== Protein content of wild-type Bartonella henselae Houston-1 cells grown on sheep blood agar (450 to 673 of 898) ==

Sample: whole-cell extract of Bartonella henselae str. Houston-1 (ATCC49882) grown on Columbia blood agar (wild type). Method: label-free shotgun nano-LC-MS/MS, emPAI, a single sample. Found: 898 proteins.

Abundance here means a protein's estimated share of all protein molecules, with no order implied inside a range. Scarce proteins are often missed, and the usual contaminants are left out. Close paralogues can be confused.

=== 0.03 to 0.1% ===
gene	accession	protein
alr	A0A0H3LZE4	Alanine racemase
amiB	A0A0H3M3F4	N-acetylmuramoyl-L-alanine amidase
aroB	Q6G1N8	3-dehydroquinate synthase
aroC	Q6G4D4	Chorismate synthase
batR	A0A0R4J6D4	transcriptional regulator
BH00540	Q6G565	dITP/XTP pyrophosphatase
BH00570	A0A0R4J6P1	RNA 2',3'-cyclic phosphodiesterase
BH01760	A0A0H3LVH1	polysialic acid capsule expression protein
BH02280	A0A0H3LW56	Gcp-like domain-containing protein
BH04050	A0A0H3LWI3	Uncharacterized protein
BH04440	A0A0H3LXQ6	Thiol:disulfide interchange protein DsbD N-terminal domain-containing protein
BH04470	A0A0R4J8P7	processing protease protein
BH04610	A0A0R4J8L1	Transcriptional regulatory protein, Ros/MucR family
BH05990	A0A0H3LY05	TRNA /rRNA methyltransferase
BH06470	A0A0H3LY24	ATP-dependent RNA helicase
BH07210	A0A0H3M5J0	Hypothetical genomic island protein
BH07280	A0A0R4J9J1	Response regulator
BH07480	A0A0H3LX57	Uncharacterized protein
BH07710	A0A0H3LX67	Esterase/lipase superfamily enzyme
BH08520	A0A0H3LXB6	3-hydroxyisobutyryl-Coenzyme A hydrolase
BH09960	A0A0H3LYU9	Core domain-containing protein
BH10650	A0A0H3LYX6	outer membrane protein
BH11020	A0A0R4J9I3	DUF2853 family protein
BH11470	A0A0R4J8W6	HTH cro/C1-type domain-containing protein
BH12060	A0A0H3LXZ3	Histidine phosphotransferase ChpT C-terminal domain-containing protein
BH14470	A0A0H3LZN7	Uncharacterized protein
BH15040	A0A0R4J8P1	ABC transporter, ATP-binding protein
BH15100	A0A0R4J997	DUF4164 family protein
BH15240	A0A0R4J772	transcriptional factor regulator
BH15470	A0A0H3M4Q2	Uncharacterized protein
BH15520	A0A0H3M4Q9	Oxidoreductase
carA	Q6G5M0	Carbamoyl phosphate synthase small chain
cmk	Q6G546	Cytidylate kinase
ctrA	A0A0R4J6D0	cell cycle transcriptional regulator ctrA
fabF3	A0A0H3M386	3-oxoacyl-[acyl-carrier-protein ] synthase
ffh	A0A0H3LY69	signal recognition particle protein
gcvP	Q6G2F1	Glycine dehydrogenase (decarboxylating)
glmM	Q6G5P7	Phosphoglucosamine mutase
gltX1	Q6G3V8	Glutamate--tRNA ligase 1
gor	A0A0H3LWY9	glutathione reductase
greA	Q6G2M7	Transcription elongation factor GreA
gshA	A0A0H3M4X3	glutamate-cysteine ligase
hprK	A0A0R4J8G9	HPr kinase/phosphorylase C-terminal domain-containing protein
ihfB	A0A0R4J829	Integration host factor subunit beta
invB	A0A0H3LVG3	invasion-associated protein B
ispDF	Q6G3Z8	Bifunctional enzyme IspD/IspF
ligA	Q6G2R5	DNA ligase
lipB	Q6G3I3	Octanoyltransferase
lldD	Q6G4R2	L-lactate dehydrogenase
lpxA	Q8VQ21	Acyl-[acyl-carrier-protein]--UDP-N-acetylglucosamine O-acyltransferase
lysS	A0A0H3LV91	Lysine--tRNA ligase
maeB	A0A0H3M4C6	NADP-dependent malic enzyme
metN	Q6G2E2	Methionine import ATP-binding protein MetN
murC	Q6G2Q6	UDP-N-acetylmuramate--L-alanine ligase
murD	Q6G2Q3	UDP-N-acetylmuramoylalanine--D-glutamate ligase
murF	A0A0H3M3R9	UDP-N-acetylmuramoyl-tripeptide--D-alanyl-D-alanine ligase
mutT	A0A0H3LW43	Mutator mutT protein
nspC	A0A0H3M777	Carboxynorspermidine/carboxyspermidine decarboxylase
nuoE	A0A0H3M3G4	NADH dehydrogenase I, E subunit
nuoF	A0A0H3LWU3	NADH dehydrogenase I, F subunit
nuoG	A0A0H3LXE4	NADH-quinone oxidoreductase
nuoJ	A0A0R4J857	NADH dehydrogenase I, J subunit
obg	Q6G4Z2	GTPase Obg
panC	Q6G456	Pantothenate synthetase
parE	A0A0R4J990	DNA topoisomerase 4 subunit B
pdxA	A0A0H3LXX1	4-hydroxythreonine-4-phosphate dehydrogenase
pheA	A0A0H3M4J9	chorismate mutase /prephenate dehydratase
proC	A0A0H3LXI8	Pyrroline-5-carboxylate reductase
pykA	A0A0R4J8S8	pyruvate kinase
pyrC2	A0A0H3M5P3	dihydroorotase
pyrD	Q6G4F7	Dihydroorotate dehydrogenase (quinone)
recJ	A0A0R4J7E1	single-stranded-DNA-specific exonuclease
rplC	Q6G2W5	Large ribosomal subunit protein uL3
rplT	Q6G5E4	Large ribosomal subunit protein bL20
rpsN	Q6G2X8	Small ribosomal subunit protein uS14
suhB	A0A0H3M6W8	extragenic suppressor protein suhB
thrC	A0A0H3LW18	threonine synthase
tldD	A0A0H3LVZ3	TldD protein
tpiA	Q8L1Z5	Triosephosphate isomerase
trkA	A0A0R4J6A3	Potassium uptake protein
uvrA	A0A0H3M3M3	UvrABC system protein A
yacB	A0A0R4J8W8	YacB protein
zwf	A0A0R4J6L7	Glucose-6-phosphate 1-dehydrogenase

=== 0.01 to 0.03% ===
symbol	protein_id	name
aarF	A0A0H3LV99	Probable protein kinase UbiB
acrD	A0A0R4J7B3	Acriflavin resistance protein D
ahcY	Q6G584	Adenosylhomocysteinase
argC	A0A0R4J938	N-acetyl-gamma-glutamyl-phosphate reductase
argD	A0A0R4J8W0	acetylornithine aminotransferase
argS	Q6G316	Arginine--tRNA ligase
aroA	Q6G545	3-phosphoshikimate 1-carboxyvinyltransferase
aroQ	Q6G523	3-dehydroquinate dehydratase
BH00300	A0A0H3LV96	Sensor histidine kinase protein
BH00320	A0A0H3M1U1	NADH-ubiquinone oxidoreductase
BH00430	A0A0H3LX07	ABC transporter, periplasmic amino acid-binding protein
BH00780	A0A0H3M1V5	Transglycosylase SLT domain-containing protein
BH01080	A0A0H3LX41	33 kDa chaperonin
BH01460	A0A0H3LX66	HTH cro/C1-type domain-containing protein
BH01890	A0A0H3LVI1	ABC transporter, periplasmic binding protein
BH02440	A0A0H3M253	Phosphate transport system permease protein
BH02490	A0A0R4J7S3	Cell wall hydrolase SleB domain-containing protein
BH02760	Q6G4Q8	Putative ABC transporter ATP-binding protein BH02760
BH02960	A0A0H3LWA0	Hypothetical prophage protein
BH03070	A0A0H3M4P6	Hypothetical prophage protein
BH03650	A0A0H3M2K0	Phage repressor protein
BH03960	A0A0R4J925	ribosomal RNA small subunit methyltransferase E
BH04170	A0A0H3M2P2	Tetratricopeptide repeat protein
BH04190	A0A0R4J6M0	Methyltransferase small domain-containing protein
BH04390	A0A0R4J8R3	Invasion associated locus B family protein
BH05200	A0A0H3LWS9	ABC transporter, ATP-binding protein
BH05630	A0A0R4J9C4	Antigen (Virulence determinant) (Lipoptrotein)
BH05960	A0A0R4J8Q1	NADH dehydrogenase
BH05980	A0A0H3M321	Peptidase S54 rhomboid domain-containing protein
BH06270	Q8VQ25	Putative zinc metalloprotease BH06270
BH06620	A0A0R4J9L8	Virulence-associated protein
BH06810	A0A0R4J9B7	proteic killer suppression protein
BH07510	A0A0H3M390	Uncharacterized protein
BH08110	A0A0R4J7F7	transcriptional regulator
BH08210	A0A0H3LX96	acyl-CoA dehydrogenase
BH08330	A0A0H3M5Q0	DUF3126 domain-containing protein
BH08600	A0A0H3M3E6	MIP18 family-like domain-containing protein
BH09640	A0A0H3M5X4	sensor histidine kinase
BH09700	A0A0H3LXJ6	Alpha/beta hydrolase
BH09810	A0A0R4J7T1	Exopolyphosphatase
BH09830	A0A0H3M3K8	Zinc finger CHCC-type domain-containing protein
BH11650	A0A0R4J836	Transcription regulator (lysr family)
BH11950	A0A0H3M3V3	DUF58 domain-containing protein
BH12260	A0A0R4J7S2	Transmembrane protein
BH12960	A0A0H3M406	SAF domain-containing protein
BH12970	A0A0H3LZF1	Creatinine amidohydrolase
BH12990	A0A0H3LY73	Anaphase-promoting complex subunit 4-like WD40 domain-containing protein
BH13030	A0A0H3LZF5	probable surface protein
BH14490	A0A0H3LYF5	Phage related protein
BH14800	A0A0R4J916	Cytoplasmic protein
BH15010	A0A0H3LZS6	Tetratricopeptide repeat family protein
BH15110	A0A0H3LYJ3	Cell division protein ZapA
BH15190	A0A0H3LYJ7	Thiamine diphosphokinase
BH15400	A0A0H3M4M9	Pyridoxal phosphate homeostasis protein
BH15430	A0A0H3M6Y6	Cell division protein ftsX
BH16080	A0A0H3LYP9	Hypothetcial protein
BH16180	A0A0R4J6B4	Thiol 3-disulfide interchange protein
birA	A0A0H3LXD8	Biotin-protein ligase birA
cdsA2	A0A0H3M328	phosphatidate cytidyltransferase
coaD	Q6G304	Phosphopantetheine adenylyltransferase
cobT1	A0A0R4J6Y9	Nicotinate-nucleotide--dimethylbenzimidazole phosphoribosyltransferase
cvpA	A0A0R4J6N2	colicin V production protein
dapE	Q6G567	Succinyl-diaminopimelate desuccinylase
dapF	Q6G1L7	Diaminopimelate epimerase
der	Q6G5J7	GTPase Der
dksA	A0A0R4J9L6	RNA polymerase-binding transcription factor DksA
dnaQ	A0A0R4J9B9	DNA polymerase III epsilon chain
dusA	A0A0H3LWM9	tRNA-dihydrouridine(20/20a) synthase
efp	Q6G1Z7	Elongation factor P
exbB	A0A0H3LZQ7	biopolymer transport exbB protein
feuP	A0A0R4J713	Two-component system regulatory protein
fmt	Q6G5F1	Methionyl-tRNA formyltransferase
folE	Q6G3J8	GTP cyclohydrolase 1
fur1	A0A0R4J8C4	Iron response regulator
glmU	Q6G321	Bifunctional protein GlmU
hslU	Q6G5G0	ATP-dependent protease ATPase subunit HslU
ilvA	A0A0H3LYX9	L-threonine dehydratase
ilvB	A0A0H3M627	acetolactate synthase
ispA	A0A0H3LY26	Geranyltranstransferase (Farnesyl-diphosphate synthase)
ispB	A0A0H3LXP6	Octaprenyl-diphosphate synthase
ispZ	A0A0H3LYT8	Probable intracellular septation protein A
kdtA	A0A0H3LW81	3-deoxy-D-manno-octulosonic-acid transferase
lepA	Q6G550	Elongation factor 4
lexA	Q6G5D9	LexA repressor
lpcC	A0A0R4J6B7	lipopolysaccharide core biosynthesis mannosyltransferase LpcC
lpxB	A0A0H3LY16	lipid-A-disaccharide synthase
lpxD	Q8VQ23	UDP-3-O-acylglucosamine N-acyltransferase
mgtE	A0A0H3LVG7	Magnesium transporter mgtE
moeB	A0A0H3M4K1	Molybdopterin biosynthesis MoeB protein
mrcA2	A0A0H3LWS7	penicillin-binding protein 1a
mrp	A0A0R4J7V5	iron-sulfur cluster carrier protein
mutM	Q6G4T2	Formamidopyrimidine-DNA glycosylase
nadE	A0A0H3M333	glutamine-dependent NAD(+) synthetase
nifS2	A0A0H3M3E9	nitrogenase cofactor synthesis protein nifS
nodN	A0A0R4J8P4	nodulation protein N
nrdI	Q6G5I3	Protein NrdI
nrdR	Q6G3L2	Transcriptional repressor NrdR
nusB	Q6G3K8	Transcription antitermination protein NusB
pdxH	Q6G4D7	Pyridoxine/pyridoxamine 5'-phosphate oxidase
pgl	A0A0R4J8A7	6-phosphogluconolactonase
pgm	A0A0H3LZI0	phosphoglucomutase
pheS	Q6G5E3	Phenylalanine--tRNA ligase alpha subunit
phoH	A0A0H3LXB5	phosphate starvation-induced protein phoH
phoU	A0A0R4J8R0	Phosphate-specific transport system accessory protein PhoU
plsC	A0A0H3M010	1-acyl-sn-glycerol-3-phosphate acyltransferase
plsX	Q6G3K5	Phosphate acyltransferase
pnbA	A0A0H3M323	nitroreductase
pncB	Q6G5H6	Nicotinate phosphoribosyltransferase
polA	A0A0H3M1T0	DNA polymerase I
ppiB2	A0A0H3M5Z8	peptidyl-prolyl cis-trans isomerase
prfA	Q6G5T7	Peptide chain release factor 1
prfC	A0A0H3M1U0	peptide chain release factor 3
pth	Q6G2L1	Peptidyl-tRNA hydrolase
pyrH	Q6G5C7	Uridylate kinase
radA	A0A0H3LWT3	DNA repair protein RadA
rbfA	Q6G4W8	Ribosome-binding factor A
ribF	A0A0H3LZG3	Riboflavin biosynthesis protein
rluC	A0A0H3M3M7	Pseudouridine synthase
rnc	Q6G459	Ribonuclease 3
rplX	Q6G2X6	Large ribosomal subunit protein uL24
rppH	Q6G4Y4	RNA pyrophosphohydrolase
rsmG	Q6G1L0	Ribosomal RNA small subunit methyltransferase G
rsmH	Q6G2P7	Ribosomal RNA small subunit methyltransferase H
ruvA	Q6G5R0	Holliday junction branch migration complex subunit RuvA
smpB	Q6G467	SsrA-binding protein
surF1	A0A0R4J8X7	SURF1-like protein
thiC	Q6G477	Phosphomethylpyrimidine synthase
thiE1	A0A0H3LWR3	thiamine-phosphate pyrophosphorylase
thiG	Q6G480	Thiazole synthase
thrB	Q6G4C4	Homoserine kinase
tlyC	A0A0H3M244	hemolysin
tmk	Q6G5D6	Thymidylate kinase
tolA	A0A0H3LXZ8	tola protein
tolQ	A0A0R4J707	Inner membrane tolQ protein
tolR	A0A0H3M4B1	tolR protein
trmFO	Q6G3Y9	Methylenetetrahydrofolate--tRNA-(uracil-5-)-methyltransferase TrmFO
ugpC	Q6G5J0	sn-glycerol-3-phosphate import ATP-binding protein UgpC
vapA4	A0A0G2Q8L8	Virulence-associated protein A
xthA2	A0A0R4J724	exodeoxyribonuclease III
ybeY	Q6G4V8	Endoribonuclease YbeY
yhjE	A0A0H3LWU5	transport protein